Tyrosine phosphorylation in human TMD8 lymphoma cells after 2 h of CSK inhibition

TMD8 cells, an activated B-cell-like diffuse large B-cell lymphoma line, received a 500 nM CSK inhibitor or DMSO for 2 h. CSK is recruited to the membrane by the adaptor PAG1 and phosphorylates the C-terminal inhibitory tyrosine of Src-family kinases. Phosphotyrosine peptides were enriched by immunoprecipitation.

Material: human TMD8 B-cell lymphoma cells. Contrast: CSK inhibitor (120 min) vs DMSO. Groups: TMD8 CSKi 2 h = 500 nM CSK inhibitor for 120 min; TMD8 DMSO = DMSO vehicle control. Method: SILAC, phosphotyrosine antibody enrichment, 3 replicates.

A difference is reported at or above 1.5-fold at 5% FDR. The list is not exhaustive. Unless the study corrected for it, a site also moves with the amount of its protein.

Of 426 tyrosine phosphorylation sites compared, 83 were higher and 110 lower in “TMD8 CSKi 2 h” than in “TMD8 DMSO”.

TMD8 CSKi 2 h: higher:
- PSTPIP2 Y267 [Q9H939] | 13-fold, 3/3 agree
- SIT1 Y148 [Q9Y3P8] | 9.2-fold, 3/3 agree
- AHCY Y193 [P23526] | 6.4-fold, 3/3 agree
- SIT1 Y127 [Q9Y3P8] | 6-fold, 2/2 agree
- SLC38A5 Y19 [Q8WUX1] | 5.6-fold, 3/3 agree
- CSK Y184 [P41240] | 5.5-fold, 3/3 agree
- DOK1 Y449 [Q99704] | 5.1-fold, 2/2 agree
- ADAM10 Y741 [O14672] | 4.3-fold, 2/2 agree
- TRAF4 Y166 [Q9BUZ4] | 4.1-fold, 2/2 agree
- CEP89 Y157 [Q96ST8] | 3.9-fold, 2/2 agree
- CSK Y18 [P41240] | 3.7-fold, 3/3 agree
- HGS Y216 [O14964] | 3.7-fold, 3/3 agree
- PTPN18 Y389 [Q99952] | 3.5-fold, 3/3 agree
- FCMR Y315 [O60667] | 3.5-fold, 2/2 agree
- IQGAP2 Y580 [Q13576] | 3.4-fold, 2/2 agree
- SLC2A5 Y485 [P22732] | 3.3-fold, 2/2 agree
- SIGLEC10 Y641 [Q96LC7] | 3.3-fold, 3/3 agree
- MAP4K1 Y28 [Q92918] | 3.2-fold, 3/3 agree
- ITGB1 Y795 [P05556] | 3.2-fold, 3/3 agree
- SDCBP Y91 [O00560] | 3.2-fold, 3/3 agree
- MAP4K5 Y31 [Q9Y4K4] | 3.1-fold, 2/2 agree
- LILRB1 Y562 [Q8NHL6] | 2.9-fold, 3/3 agree
- DOK3 Y381 [Q7L591] | 2.9-fold, 3/3 agree
- SNAP23 Y139 [O00161] | 2.8-fold, 3/3 agree
- SDCBP Y50 [O00560] | 2.8-fold, 3/3 agree
- DNM2 Y597 [P50570] | 2.8-fold, 2/2 agree
- PTPN6 Y276 [P29350] | 2.7-fold, 3/3 agree
- LILRB1 Y533 [Q8NHL6] | 2.7-fold, 3/3 agree
- CD72 Y7 [P21854] | 2.6-fold, 3/3 agree
- F11R Y280 [Q9Y624] | 2.6-fold, 2/2 agree
- SYK Y631 [P43405] | 2.6-fold, 2/2 agree
- SLC1A5 Y524 [Q15758] | 2.6-fold, 3/3 agree
- DOK1 Y296 [Q99704] | 2.5-fold, 3/3 agree
- LYN Y32 [P07948] | 2.5-fold, 2/2 agree
- SIT1 Y90 [Q9Y3P8] | 2.5-fold, 3/3 agree
- LAPTM5 Y239 [Q13571] | 2.5-fold, 3/3 agree
- FCRL5 Y954 [Q96RD9] | 2.4-fold, 3/3 agree
- PEAK1 Y635 [Q9H792] | 2.4-fold, 3/3 agree
- FASN Y1047 [P49327] | 2.3-fold, 2/2 agree
- IQGAP2 Y630 [Q13576] | 2.3-fold, 3/3 agree
- G6PD Y503 [P11413] | 2.3-fold, 2/2 agree
- SDCBP Y46 [O00560] | 2.3-fold, 3/3 agree
- HNRNPA1 Y341 [P09651] | 2.3-fold, 2/2 agree
- CLTC Y1211 [Q00610] | 2.2-fold, 3/3 agree
- SDCBP Y56 [O00560] | 2.2-fold, 3/3 agree
- CD19 Y348 [P15391] | 2.2-fold, 3/3 agree
- PIK3R1 Y467 [P27986] | 2.2-fold, 3/3 agree
- GAB2 Y476 [Q9UQC2] | 2.1-fold, 3/3 agree
- PIK3CD Y524 [O00329] | 2.1-fold, 3/3 agree
- LILRB4 Y360 [Q8NHJ6] | 2.1-fold, 2/2 agree
- LCP1 Y276 [P13796] | 2.1-fold, 3/3 agree
- CLTC Y1206 [Q00610] | 2.1-fold, 3/3 agree
- DBI Y29 [P07108] | 2.1-fold, 3/3 agree
- SIGLEC10 Y597 [Q96LC7] | 2.1-fold, 2/2 agree
- RPL4 Y264 [P36578] | 2.1-fold, 3/3 agree
- CLTCL1 Y1096 [P53675] | 2.1-fold, 2/2 agree
- PIK3R3 Y199 [Q92569] | 2.1-fold, 3/3 agree
- PIK3R1 Y452 [P27986] | 2-fold, 2/2 agree
- LYN Y460 [P07948] | 2-fold, 3/3 agree
- SYK Y389 [P43405] | 2-fold, 2/2 agree
- DOK3 Y398 [Q7L591] | 2-fold, 3/3 agree
- S100A10 Y25 [P60903] | 1.9-fold, 3/3 agree
- SH2D3C Y316 [Q8N5H7] | 1.9-fold, 3/3 agree
- GART Y348 [P22102] | 1.9-fold, 2/2 agree
- FCRL5 Y924 [Q96RD9] | 1.9-fold, 3/3 agree
- TTYH2 Y494 [Q9BSA4] | 1.9-fold, 3/3 agree
- DOK1 Y398 [Q99704] | 1.9-fold, 3/3 agree
- FCRL2 Y502 [Q96LA5] | 1.8-fold, 3/3 agree
- ITSN2 Y553 [Q9NZM3] | 1.8-fold, 3/3 agree
- G3BP1 Y125 [Q13283] | 1.8-fold, 2/2 agree
- CD19 Y508 [P15391] | 1.8-fold, 2/2 agree
- SPTBN1 Y777 [Q01082] | 1.8-fold, 3/3 agree
- CLTC Y1096 [Q00610] | 1.8-fold, 3/3 agree
- AP2B1/AP1B1 Y136 [P63010] | 1.7-fold, 2/2 agree
- ARAP2 Y473 [Q8WZ64] | 1.7-fold, 2/2 agree
- SBF1 Y476 [O95248] | 1.7-fold, 3/3 agree
- CD22 Y842 [P20273] | 1.7-fold, 3/3 agree
- CLTC Y634 [Q00610] | 1.7-fold, 3/3 agree
- DOK1 Y337 [Q99704] | 1.6-fold, 3/3 agree
- CD37 Y274 [P11049] | 1.6-fold, 2/2 agree
- BTK Y375 [Q06187] | 1.5-fold, 2/2 agree
- EEF1A1 Y29 [P68104] | 1.5-fold, 2/2 agree
- PFN1 Y129 [P02584] | 1.5-fold, 2/2 agree

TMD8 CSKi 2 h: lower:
- PAG1 Y341 [Q9NWQ8] | 7.5-fold, 3/3 agree
- PAG1 Y181 [Q9NWQ8] | 6.9-fold, 3/3 agree
- MOB1A Y26 [Q9H8S9] | 6.4-fold, 3/3 agree
- AHNAK Y964 [Q09666] | 6.4-fold, 3/3 agree
- PIK3AP1 Y694 [Q6ZUJ8] | 6.3-fold, 3/3 agree
- TAMALIN Y237 [Q7Z6J2] | 6.2-fold, 2/2 agree
- PAG1 Y359 [Q9NWQ8] | 6-fold, 3/3 agree
- HCK Y522 [P08631] | 5.6-fold, 3/3 agree
- FERMT3 Y504 [Q86UX7] | 5.4-fold, 3/3 agree
- PTPN11 Y580 [Q06124] | 5.2-fold, 3/3 agree
- PAG1 Y417 [Q9NWQ8] | 5.1-fold, 3/3 agree
- PPP1CB Y306 [P62140] | 5.1-fold, 3/3 agree
- CFL1 Y68 [P23528] | 5.1-fold, 3/3 agree
- ANXA2 Y24 [P07355] | 4.8-fold, 3/3 agree
- CNN2 Y184 [Q99439] | 4.8-fold, 2/2 agree
- FKBP4 Y411 [Q02790] | 4.5-fold, 3/3 agree
- AKAP11 Y424 [Q9UKA4] | 4.4-fold, 3/3 agree
- ABCF1 Y416 [Q8NE71] | 4.3-fold, 2/2 agree
- DYNC1H1 Y3379 [Q14204] | 4.3-fold, 3/3 agree
- LYN/HCK Y397 [P07948] | 4.2-fold, 2/2 agree
- PPP1CA Y306 [P62136] | 4.2-fold, 3/3 agree
- ABL1 Y393 [P00519] | 4.2-fold, 2/2 agree
- BTK Y551 [Q06187] | 4.1-fold, 3/3 agree
- PAG1 Y163 [Q9NWQ8] | 4.1-fold, 3/3 agree
- HCLS1 Y198 [P14317] | 4.1-fold, 3/3 agree
- LYN Y508 [P07948] | 4-fold, 3/3 agree
- PLCG2 Y1217 [P16885] | 3.8-fold, 3/3 agree
- PRKCD Y313 [Q05655] | 3.6-fold, 3/3 agree
- CCDC88A Y1799 [Q3V6T2] | 3.6-fold, 2/2 agree
- CD84 Y279 [Q9UIB8] | 3.6-fold, 3/3 agree
- TPM4 Y126 [P67936] | 3.5-fold, 2/2 agree
- TENT4A Y589 [Q5XG87] | 3.4-fold, 2/2 agree
- TMEM192 Y213 [Q8IY95] | 3.3-fold, 3/3 agree
- OCIAD1 Y199 [Q9NX40] | 3-fold, 3/3 agree
- AHNAK Y715 [Q09666] | 3-fold, 2/2 agree
- PPP1R18 Y230 [Q6NYC8] | 2.9-fold, 2/2 agree
- LCK Y394 [P06239] | 2.9-fold, 2/2 agree
- PIK3AP1 Y570 [Q6ZUJ8] | 2.8-fold, 3/3 agree
- SASH3 Y189 [O75995] | 2.8-fold, 3/3 agree
- LYN Y306 [P07948] | 2.8-fold, 3/3 agree
- LDHA Y10 [P00338] | 2.7-fold, 3/3 agree
- PTPN6 Y536 [P29350] | 2.7-fold, 3/3 agree
- PTPRE Y696 [P23469] | 2.6-fold, 3/3 agree
- HSP90AB1 Y596 [P08238] | 2.6-fold, 3/3 agree
- ACTR10 Y4 [Q9NZ32] | 2.6-fold, 3/3 agree
- HSP90AA1 Y604 [P07900] | 2.6-fold, 2/2 agree
- SYK Y352 [P43405] | 2.6-fold, 3/3 agree
- ARHGAP35 Y1087 [Q9NRY4] | 2.5-fold, 2/2 agree
- NSFL1C Y167 [Q9UNZ2] | 2.5-fold, 3/3 agree
- LAMTOR1 Y40 [Q6IAA8] | 2.5-fold, 3/3 agree
- SYK Y364 [P43405] | 2.4-fold, 2/2 agree
- SYK Y323 [P43405] | 2.4-fold, 3/3 agree
- SERBP1 Y207 [Q8NC51] | 2.3-fold, 2/2 agree
- HSP90AA1/HSP90AB1/HSP90AB2P Y284 [P07900] | 2.3-fold, 2/2 agree
- CBL Y674 [P22681] | 2.3-fold, 3/3 agree
- PRDX1 Y194 [Q06830] | 2.3-fold, 2/2 agree
- INPPL1 Y886 [O15357] | 2.3-fold, 3/3 agree
- CALR Y109 [P27797] | 2.3-fold, 2/2 agree
- TUBB4A/TUBB/TUBB4B/… Y222 [P04350] | 2.2-fold, 2/2 agree
- TRIM28 Y369 [Q13263] | 2.2-fold, 2/2 agree
- CLASP1 Y525 [Q7Z460] | 2.2-fold, 2/2 agree
- ARHGAP35 Y1105 [Q9NRY4] | 2.2-fold, 3/3 agree
- MYO1G Y897 [B0I1T2] | 2.2-fold, 2/2 agree
- PLEC Y3362 [Q15149] | 2.1-fold, 3/3 agree
- PTPN6 Y564 [P29350] | 2.1-fold, 2/2 agree
- FAM20B Y138 [O75063] | 2.1-fold, 2/2 agree
- ZNF264 Y343 [O43296] | 2-fold, 2/2 agree
- TUBA1B/TUBA4A/TUBA1A/… Y161 [P68363] | 2-fold, 2/2 agree
- TAGLN2 Y192 [P37802] | 2-fold, 2/2 agree
- MAPK1 Y187 [P28482] | 2-fold, 3/3 agree
- HCK Y209 [P08631] | 2-fold, 3/3 agree
- TRIM28 Y208 [Q13263] | 2-fold, 3/3 agree
- PLCG2 Y759 [P16885] | 2-fold, 3/3 agree
- PAG1 Y317 [Q9NWQ8] | 2-fold, 3/3 agree
- TUBB Y50 [P07437] | 2-fold, 3/3 agree
- AHNAK Y1469 [Q09666] | 2-fold, 2/2 agree
- STAT1 Y701 [P42224] | 1.9-fold, 3/3 agree
- TUBA1B/TUBA4A/TUBA1A/… Y312 [P68363] | 1.9-fold, 3/3 agree
- LYN Y194 [P07948] | 1.9-fold, 3/3 agree
- RFTN1 Y20 [Q14699] | 1.9-fold, 2/2 agree
- ZC3H18 Y251 [Q86VM9] | 1.8-fold, 3/3 agree
- CPNE3 Y392 [O75131] | 1.8-fold, 3/3 agree
- CFL1 Y140 [P23528] | 1.8-fold, 3/3 agree
- SYK Y526 [P43405] | 1.8-fold, 2/2 agree
- PAG1 Y227 [Q9NWQ8] | 1.8-fold, 3/3 agree
- MAPK14 Y182 [Q16539] | 1.8-fold, 2/2 agree
- ZNF264/ZNF460 Y483 [O43296] | 1.7-fold, 3/3 agree
- NDUFAB1 Y155 [O14561] | 1.7-fold, 3/3 agree
- HNRNPM Y64 [P52272] | 1.7-fold, 2/2 agree
- EEF1A1 Y418 [P68104] | 1.7-fold, 2/2 agree
- TYK2 Y292 [P29597] | 1.7-fold, 3/3 agree
- IKZF3 Y96 [Q9UKT9] | 1.7-fold, 3/3 agree
- HNRNPA1 Y62 [P09651] | 1.7-fold, 2/2 agree
- HNRNPA2B1 Y174 [P22626] | 1.6-fold, 2/2 agree
- SMAD4 Y95 [Q13485] | 1.6-fold, 3/3 agree
- PTBP3 Y127 [O95758] | 1.6-fold, 3/3 agree
- HCK Y330 [P08631] | 1.6-fold, 3/3 agree
- RBM14 Y114 [Q96PK6] | 1.6-fold, 3/3 agree
- TUBA1B/TUBA4A/TUBA1A/… Y399 [P68363] | 1.6-fold, 3/3 agree
- HNRNPH1/HNRNPF Y306 [P31943] | 1.6-fold, 3/3 agree
- TWF2 Y309 [Q6IBS0] | 1.6-fold, 3/3 agree
- GATAD2B Y317 [Q8WXI9] | 1.6-fold, 3/3 agree
- INPP5D Y865 [Q92835] | 1.6-fold, 3/3 agree
- PTTG1IP Y174 [P53801] | 1.6-fold, 3/3 agree
- MAPK3 Y204 [P27361] | 1.6-fold, 3/3 agree
- MYO1G Y72 [B0I1T2] | 1.6-fold, 2/2 agree
- LAT2 Y118 [Q9GZY6] | 1.5-fold, 2/2 agree
- DCTN2 Y313 [Q13561] | 1.5-fold, 3/3 agree
- HNRNPF Y210 [P52597] | 1.5-fold, 3/3 agree
- LETM1 Y141 [O95202] | 1.5-fold, 3/3 agree

Many PAG1 sites are lower, including Y341, Y181, Y359, Y417 and Y163; PAG1 is the membrane anchor for CSK. The inhibitory tail sites HCK Y522 and LYN Y508 fall, as do BTK Y551 and PLCG2 Y1217. SIT1 Y148 and Y127 are among the strongest increases.